# CCT-theta (LOC107942844) in Gossypium hirsutum

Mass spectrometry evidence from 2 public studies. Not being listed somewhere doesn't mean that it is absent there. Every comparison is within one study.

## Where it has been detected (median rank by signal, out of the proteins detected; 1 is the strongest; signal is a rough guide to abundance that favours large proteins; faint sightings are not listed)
- pollen, uninucleate microspore stage	no. 130 of 4400 (1 study)
- pollen, tetrad stage	no. 160 of 4400 (1 study)
- pollen, binucleate microspore stage	no. 180 of 4500 (1 study)
- mature pollen	no. 190 of 4400 (1 study)
- anther	no. 160 of 3100 (1 study)
- leaf	no. 340 of 3000 (1 study)
- pollen	no. 540 of 810 (1 study)